METTL3 inhibitor versus vehicle: proteins secreted by cultured human cells

Cultured human cells were treated with STM, a small-molecule inhibitor of METTL3, or with DMSO vehicle, and proteins in the conditioned medium were compared. METTL3 is the catalytic subunit of the writer complex that deposits N6-methyladenosine (m6A) on mRNA, a mark that influences RNA stability and translation.

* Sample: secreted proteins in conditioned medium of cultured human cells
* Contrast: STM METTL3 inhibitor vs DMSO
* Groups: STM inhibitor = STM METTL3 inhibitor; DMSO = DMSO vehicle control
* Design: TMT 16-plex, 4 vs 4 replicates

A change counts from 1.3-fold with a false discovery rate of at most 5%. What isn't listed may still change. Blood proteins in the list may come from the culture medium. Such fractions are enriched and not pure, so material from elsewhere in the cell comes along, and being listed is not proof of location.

Of 5388 proteins compared, 101 were higher and 145 lower in “STM inhibitor” than in “DMSO”.

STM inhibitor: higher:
* MUC5AC, Mucin-5AC: 5.6×, q=2e-06
* S100P, Protein S100-P: 3.2×, q=0.0003
* MUC5B, Mucin-5B: 3×, q=0.0001
* PSG9, Pregnancy-specific beta-1-glycoprotein 9: 2.8×, q=0.0005
* MAF1, Repressor of RNA polymerase III transcription MAF1 homolog: 2.8×, q=0.0001
* GDF15, Growth/differentiation factor 15: 2.6×, q=0.0003
* C1S, Complement C1s subcomponent: 2.4×, q=0.0008
* MMP1, Interstitial collagenase: 2.3×, q=0.0005
* CDH1, Cadherin-1: 2.2×, q=0.002
* ACP5, Tartrate-resistant acid phosphatase type 5: 2.2×, q=0.0003
* CFB, Complement factor B: 2.2×, q=0.0003
* ZG16B, Pancreatic adenocarcinoma up-regulated factor: 2.1×, q=0.0006
* CCN3, CCN family member 3: 2.1×, q=0.0003
* C1R, Complement C1r subcomponent: 2.1×, q=0.0006
* LCN2, Neutrophil gelatinase-associated lipocalin: 2.1×, q=0.001
* CST2, Cystatin-SA: 2×, q=0.0009
* AGR2, Anterior gradient protein 2 homolog: 1.9×, q=6e-05
* VSTM2L, V-set and transmembrane domain-containing protein 2-like protein: 1.9×, q=0.002
* METTL18, Histidine protein methyltransferase 1 homolog: 1.9×, q=0.001
* CST4, Cystatin-S: 1.9×, q=0.002
* C3, Complement C3: 1.8×, q=0.009
* DYM, Dymeclin: 1.8×, q=0.004
* IFIT3, Interferon-induced protein with tetratricopeptide repeats 3: 1.8×, q=0.003
* IFIT2, Interferon-induced protein with tetratricopeptide repeats 2: 1.8×, q=0.001
* ANGPTL2, Angiopoietin-related protein 2: 1.7×, q=0.001
* ISG15, Ubiquitin-like protein ISG15: 1.7×, q=0.0001
* FSTL3, Follistatin-related protein 3: 1.7×, q=0.003
* PCDH20, Protocadherin-20: 1.7×, q=0.009
* TYMP, Thymidine phosphorylase: 1.7×, q=0.001
* SEMA3B, Semaphorin-3B: 1.7×, q=0.001
* THSD4, Thrombospondin type-1 domain-containing protein 4: 1.7×, q=0.02
* CST1, Cystatin-SN: 1.6×, q=0.009
* C11orf68, UPF0696 protein C11orf68: 1.6×, q=0.003
* ANKHD1, Ankyrin repeat and KH domain-containing protein 1: 1.6×, q=0.03
* TRIM21, E3 ubiquitin-protein ligase TRIM21: 1.6×, q=0.006
* SOD2, Superoxide dismutase [Mn], mitochondrial: 1.6×, q=0.004
* VASN, Vasorin: 1.6×, q=0.007
* CSF1, Macrophage colony-stimulating factor 1: 1.6×, q=0.02
* METTL14, N(6)-adenosine-methyltransferase non-catalytic subunit METTL14: 1.6×, q=0.04
* MATN3, Matrilin-3: 1.6×, q=0.007
* METTL3, N(6)-adenosine-methyltransferase catalytic subunit METTL3: 1.6×, q=0.01
* IGFBP1, Insulin-like growth factor-binding protein 1: 1.6×, q=0.009
* SUMF2, Inactive C-alpha-formylglycine-generating enzyme 2: 1.6×, q=0.003
* SERPINA3, Alpha-1-antichymotrypsin: 1.6×, q=0.007
* SGSH, N-sulphoglucosamine sulphohydrolase: 1.5×, q=0.02
* ANG, Angiogenin: 1.5×, q=0.008
* TWSG1, Twisted gastrulation protein homolog 1: 1.5×, q=0.007
* TGFBR3, Transforming growth factor beta receptor type 3: 1.5×, q=0.02
* ISG20, Interferon-stimulated gene 20 kDa protein: 1.5×, q=0.01
* RABIF, Guanine nucleotide exchange factor MSS4: 1.5×, q=0.005
* CDH12, Cadherin-12: 1.5×, q=0.01
* COA4, Cytochrome c oxidase assembly factor 4 homolog, mitochondrial: 1.5×, q=0.05
* CDH11, Cadherin-11: 1.5×, q=0.007
* NCK1, SH2/SH3 adapter protein NCK1: 1.5×, q=0.007
* SEMA3F, Semaphorin-3F: 1.5×, q=0.03
* IFIT1, Antiviral innate immune response effector IFIT1: 1.5×, q=0.003
* DPAGT1, UDP-N-acetylglucosamine--dolichyl-phosphate N-acetylglucosaminephosphotransferase: 1.5×, q=0.003
* F2RL1, Proteinase-activated receptor 2: 1.5×, q=0.04
* HNMT, Histamine N-methyltransferase: 1.5×, q=0.04
* LMAN1, Protein ERGIC-53: 1.5×, q=0.006
* PPCS, Phosphopantothenate--cysteine ligase: 1.5×, q=0.02
* SLC26A2, Sulfate transporter: 1.5×, q=0.008
* MACROH2A1, Core histone macro-H2A.1: 1.5×, q=0.03
* SERPINB1, Leukocyte elastase inhibitor: 1.4×, q=0.004
* NAGLU, Alpha-N-acetylglucosaminidase: 1.4×, q=0.02
* RPL4, Large ribosomal subunit protein uL4: 1.4×, q=0.009
* GRN, Progranulin: 1.4×, q=0.01
* CTSD, Cathepsin D: 1.4×, q=0.01
* DNASE2, Deoxyribonuclease-2-alpha: 1.4×, q=0.04
* RPUSD2, Pseudouridylate synthase RPUSD2: 1.4×, q=0.02
* ABHD14B, Putative protein-lysine deacylase ABHD14B: 1.4×, q=0.008
* FUCA1, Tissue alpha-L-fucosidase: 1.4×, q=0.03
* LTBP1, Latent-transforming growth factor beta-binding protein 1: 1.4×, q=0.01
* HDHD3, Haloacid dehalogenase-like hydrolase domain-containing protein 3: 1.4×, q=0.02
* TP53I3, Quinone oxidoreductase PIG3: 1.4×, q=0.02
* LMAN2, Vesicular integral-membrane protein VIP36: 1.4×, q=0.03
* TGFB2, Transforming growth factor beta-2 proprotein: 1.4×, q=0.02
* NHERF1, Na(+)/H(+) exchange regulatory cofactor NHE-RF1: 1.4×, q=0.007
* SEMA3C, Semaphorin-3C: 1.4×, q=0.002
* FUBP3, Far upstream element-binding protein 3: 1.4×, q=0.01
* L3HYPDH, Trans-3-hydroxy-L-proline dehydratase: 1.4×, q=0.02
* PPM1B, Protein phosphatase 1B: 1.4×, q=0.007
* SERPINI1, Neuroserpin: 1.4×, q=0.05
* RARRES2, Retinoic acid receptor responder protein 2: 1.4×, q=0.008
* AKR1A1, Aldo-keto reductase family 1 member A1: 1.4×, q=0.01
* GSR, Glutathione reductase, mitochondrial: 1.4×, q=0.01
* ACSS2, Acetyl-coenzyme A synthetase, cytoplasmic: 1.4×, q=0.05
* MYDGF, Myeloid-derived growth factor: 1.4×, q=0.007
* CLU, Clusterin: 1.3×, q=0.04
* CAPG, Macrophage-capping protein: 1.3×, q=0.02
* BLVRA, Biliverdin reductase A: 1.3×, q=0.02
* LMO7, LIM domain only protein 7: 1.3×, q=0.02
* CD55, Complement decay-accelerating factor: 1.3×, q=0.02
* PLXND1, Plexin-D1: 1.3×, q=0.04
* TNKS1BP1, 182 kDa tankyrase-1-binding protein: 1.3×, q=0.008
* CTSB, Cathepsin B: 1.3×, q=0.04
* THBD, Thrombomodulin: 1.3×, q=0.01
* KYNU, Kynureninase: 1.3×, q=0.03
* GBP2, Guanylate-binding protein 2: 1.3×, q=0.03
* ACYP1, Acylphosphatase-1: 1.3×, q=0.02
* INTS14, Integrator complex subunit 14: 1.3×, q=0.03

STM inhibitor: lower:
* PLAU, Urokinase-type plasminogen activator: 3.8×, q=2e-06
* PSMB4, Proteasome subunit beta type-4: 3.7×, q=0.01
* PSMB1, Proteasome subunit beta type-1: 3.4×, q=0.01
* ARHGAP35, Rho GTPase-activating protein 35: 3.4×, q=0.006
* THBS2, Thrombospondin-2: 3.3×, q=0.004
* THBS1, Thrombospondin-1: 3.1×, q=0.009
* PSMB7, Proteasome subunit beta type-7: 3.1×, q=0.01
* COL18A1, Collagen alpha-1(XVIII) chain: 2.7×, q=0.0007
* PSMB9, Proteasome subunit beta type-9: 2.7×, q=0.03
* PSMB2, Proteasome subunit beta type-2: 2.7×, q=0.02
* AREG, Amphiregulin: 2.6×, q=0.0002
* PSMA1, Proteasome subunit alpha type-1: 2.6×, q=0.03
* PSMA3, Proteasome subunit alpha type-3: 2.6×, q=0.02
* TNC, Tenascin: 2.6×, q=0.0003
* ANOS1, Anosmin-1: 2.6×, q=5e-05
* PSMB5, Proteasome subunit beta type-5: 2.5×, q=0.01
* PSMA6, Proteasome subunit alpha type-6: 2.5×, q=0.02
* SERPINE1, Plasminogen activator inhibitor 1: 2.5×, q=8e-05
* PSMA5, Proteasome subunit alpha type-5: 2.5×, q=0.03
* PSMA2, Proteasome subunit alpha type-2: 2.5×, q=0.03
* STC1, Stanniocalcin-1: 2.4×, q=0.0002
* CLEC16A, Protein CLEC16A: 2.4×, q=0.04
* PSMA7, Proteasome subunit alpha type-7: 2.4×, q=0.02
* SPTBN4, Spectrin beta chain, non-erythrocytic 4: 2.3×, q=0.03
* PSMB3, Proteasome subunit beta type-3: 2.3×, q=0.03
* TPM4, Tropomyosin alpha-4 chain: 2.2×, q=0.04
* PSMD2, 26S proteasome non-ATPase regulatory subunit 2: 2.2×, q=0.01
* RBM8A, RNA-binding protein 8A: 2.2×, q=0.05
* GPC1, Glypican-1: 2.1×, q=0.04
* SRPX2, Sushi repeat-containing protein SRPX2: 2.1×, q=0.0009
* CDC42BPA, Serine/threonine-protein kinase MRCK alpha: 2.1×, q=3e-05
* PTX3, Pentraxin-related protein PTX3: 2×, q=0.005
* TPM3, Tropomyosin alpha-3 chain: 2×, q=0.04
* PSMA4, Proteasome subunit alpha type-4: 2×, q=0.04
* FTL, Ferritin light chain: 2×, q=0.02
* ZNF148, Zinc finger protein 148: 2×, q=0.04
* AGRN, Agrin: 2×, q=0.009
* KMT2C, Histone-lysine N-methyltransferase 2C: 1.9×, q=6e-05
* PSMB6, Proteasome subunit beta type-6: 1.9×, q=0.02
* TPM1, Tropomyosin alpha-1 chain: 1.9×, q=0.04
* KATNA1, Katanin p60 ATPase-containing subunit A1: 1.9×, q=0.05
* FTH1, Ferritin heavy chain: 1.9×, q=0.04
* PSMC2, 26S proteasome regulatory subunit 7: 1.9×, q=0.009
* DKK1, Dickkopf-related protein 1: 1.9×, q=0.0003
* IL11, Interleukin-11: 1.9×, q=0.002
* SDC1, Syndecan-1: 1.8×, q=0.008
* SPTBN2, Spectrin beta chain, non-erythrocytic 2: 1.8×, q=0.05
* HSPG2, Basement membrane-specific heparan sulfate proteoglycan core protein: 1.8×, q=0.03
* CBX1, Chromobox protein homolog 1: 1.8×, q=0.04
* HS3ST1, Heparan sulfate glucosamine 3-O-sulfotransferase 1: 1.8×, q=0.0003
* CXCL8, Interleukin-8: 1.8×, q=0.009
* TFRC, Transferrin receptor protein 1: 1.7×, q=0.0002
* SLITRK1, SLIT and NTRK-like protein 1: 1.7×, q=0.006
* EIF1AX, Eukaryotic translation initiation factor 1A, X-chromosomal: 1.7×, q=0.04
* COL4A2, Collagen alpha-2(IV) chain: 1.7×, q=0.0007
* GYS1, Glycogen [starch] synthase, muscle: 1.7×, q=0.04
* PSMC5, 26S proteasome regulatory subunit 8: 1.7×, q=0.02
* TERF2, Telomeric repeat-binding factor 2: 1.7×, q=0.03
* PSMC1, 26S proteasome regulatory subunit 4: 1.7×, q=0.02
* MAGOHB, Protein mago nashi homolog 2: 1.7×, q=0.02
* ROCK2, Rho-associated protein kinase 2: 1.7×, q=0.02
* EFNB2, Ephrin-B2: 1.7×, q=0.005
* MATN2, Matrilin-2: 1.7×, q=0.02
* POLE3, DNA polymerase epsilon subunit 3: 1.7×, q=0.04
* PDGFA, Platelet-derived growth factor subunit A: 1.7×, q=0.02
* ADAMTS1, A disintegrin and metalloproteinase with thrombospondin motifs 1: 1.6×, q=0.004
* DCTN1, Dynactin subunit 1: 1.6×, q=0.02
* FREM2, FRAS1-related extracellular matrix protein 2: 1.6×, q=0.03
* TGOLN2, Trans-Golgi network integral membrane protein 2: 1.6×, q=0.03
* PSMD3, 26S proteasome non-ATPase regulatory subunit 3: 1.6×, q=0.02
* L1CAM, Neural cell adhesion molecule L1: 1.6×, q=0.006
* PSMC4, 26S proteasome regulatory subunit 6B: 1.6×, q=0.02
* GAS6, Growth arrest-specific protein 6: 1.6×, q=0.01
* HMGA1, High mobility group protein HMG-I/HMG-Y: 1.6×, q=0.008
* NDUFS7, NADH dehydrogenase [ubiquinone] iron-sulfur protein 7, mitochondrial: 1.6×, q=0.03
* ZFAND1, AN1-type zinc finger protein 1: 1.6×, q=0.04
* VIPR1, Vasoactive intestinal polypeptide receptor 1: 1.6×, q=0.05
* FST, Follistatin: 1.6×, q=0.01
* CTSO, Cathepsin O: 1.5×, q=0.02
* TGFBI, Transforming growth factor-beta-induced protein ig-h3: 1.5×, q=0.01
* CPVL, Probable serine carboxypeptidase CPVL: 1.5×, q=0.02
* CDH4, Cadherin-4: 1.5×, q=0.02
* SEMA7A, Semaphorin-7A: 1.5×, q=0.02
* PSMD13, 26S proteasome non-ATPase regulatory subunit 13: 1.5×, q=0.02
* HMGN2, Non-histone chromosomal protein HMG-17: 1.5×, q=0.04
* ERAP2, Endoplasmic reticulum aminopeptidase 2: 1.5×, q=0.05
* ATP5F1E, ATP synthase F(1) complex subunit epsilon, mitochondrial: 1.5×, q=0.05
* TRAF2, TNF receptor-associated factor 2: 1.5×, q=0.04
* INHBA, Inhibin beta A chain: 1.5×, q=0.03
* IGFBP3, Insulin-like growth factor-binding protein 3: 1.5×, q=0.01
* COL5A1, Collagen alpha-1(V) chain: 1.5×, q=0.02
* FGFRL1, Fibroblast growth factor receptor-like 1: 1.5×, q=0.01
* ASPH, Aspartyl/asparaginyl beta-hydroxylase: 1.5×, q=0.0008
* PRKCSH, Glucosidase 2 subunit beta: 1.5×, q=0.04
* SERPINE2, Glia-derived nexin: 1.5×, q=0.005
* PTGES3, Prostaglandin E synthase 3: 1.5×, q=0.003
* SEMA4B, Semaphorin-4B: 1.5×, q=0.009
* FAM3C, Protein FAM3C: 1.5×, q=0.008
* H2AX, Histone H2AX: 1.5×, q=0.03
* AMIGO2, Amphoterin-induced protein 2: 1.4×, q=0.004
* AXL, Tyrosine-protein kinase receptor UFO: 1.4×, q=0.02
* ARIH2, E3 ubiquitin-protein ligase ARIH2: 1.4×, q=0.03
* KLC2, Kinesin light chain 2: 1.4×, q=0.04
* ETF1, Eukaryotic peptide chain release factor subunit 1: 1.4×, q=0.002
* TYMS, Thymidylate synthase: 1.4×, q=0.02
* PAFAH1B1, Platelet-activating factor acetylhydrolase IB subunit beta: 1.4×, q=0.03
* PCDHGB2, Protocadherin gamma-B2: 1.4×, q=0.04
* H2AZ1, Histone H2A.Z: 1.4×, q=0.02
* GCNT2, N-acetyllactosaminide beta-1,6-N-acetylglucosaminyl-transferase: 1.4×, q=0.01
* SORT1, Sortilin: 1.4×, q=0.02
* SEPTIN2, Septin-2: 1.4×, q=0.04
* PTPRF, Receptor-type tyrosine-protein phosphatase F: 1.4×, q=0.03
* BZW2, eIF5-mimic protein 1: 1.4×, q=0.03
* CD58, Lymphocyte function-associated antigen 3: 1.4×, q=0.006
* PEAR1, Platelet endothelial aggregation receptor 1: 1.4×, q=0.01
* TIMP4, Metalloproteinase inhibitor 4: 1.4×, q=0.02
* PPIP5K2, Inositol hexakisphosphate and diphosphoinositol-pentakisphosphate kinase 2: 1.4×, q=0.009
* BMPER, BMP-binding endothelial regulator protein: 1.4×, q=0.04
* VBP1, Prefoldin subunit 3: 1.4×, q=0.03
* PAK4, Serine/threonine-protein kinase PAK 4: 1.4×, q=0.02
* GALNS, N-acetylgalactosamine-6-sulfatase: 1.4×, q=0.02
* PSMD6, 26S proteasome non-ATPase regulatory subunit 6: 1.4×, q=0.04
* RUVBL2, RuvB-like 2: 1.4×, q=0.04
* DNAJA2, DnaJ homolog subfamily A member 2: 1.4×, q=0.01
* FARSA, Phenylalanine--tRNA ligase alpha subunit: 1.4×, q=0.02
* SMC4, Structural maintenance of chromosomes protein 4: 1.4×, q=0.03
* GTF2I, General transcription factor II-I: 1.4×, q=0.03
* APCDD1L, Protein APCDD1-like: 1.4×, q=0.03
* HSPA13, Heat shock 70 kDa protein 13: 1.4×, q=0.04
* RPS26, Small ribosomal subunit protein eS26: 1.4×, q=0.03
* EIF2B2, Translation initiation factor eIF2B subunit beta: 1.4×, q=0.05
* FLRT2, Leucine-rich repeat transmembrane protein FLRT2: 1.4×, q=0.009
* P4HB, Protein disulfide-isomerase: 1.4×, q=0.04
* NDST1, Bifunctional heparan sulfate N-deacetylase/N-sulfotransferase 1: 1.3×, q=0.05
* HSPA5, Endoplasmic reticulum chaperone BiP: 1.3×, q=0.05
* RGMB, Repulsive guidance molecule B: 1.3×, q=0.02
* SEMA4D, Semaphorin-4D: 1.3×, q=0.02
* RUSF1, RUS family member 1: 1.3×, q=0.03
* PTPRS, Receptor-type tyrosine-protein phosphatase S: 1.3×, q=0.03
* PSMD8, 26S proteasome non-ATPase regulatory subunit 8: 1.3×, q=0.03
* TATDN1, Deoxyribonuclease TATDN1: 1.3×, q=0.03
* RBPJ, Recombining binding protein suppressor of hairless: 1.3×, q=0.02
* SMC2, Structural maintenance of chromosomes protein 2: 1.3×, q=0.04
* RAB27B, Ras-related protein Rab-27B: 1.3×, q=0.02
* SEMA4C, Semaphorin-4C: 1.3×, q=0.04

Interferon-stimulated proteins IFIT2, IFIT3 and ISG15 are higher with the inhibitor, in line with the innate immune activation reported after loss of m6A. So are the mucins MUC5AC and MUC5B. Many 20S proteasome subunits are lower, as are matrix and adhesion proteins such as THBS1, THBS2, TNC, SERPINE1 and PLAU; intracellular proteins in medium can reflect vesicle release or cell death as well as secretion.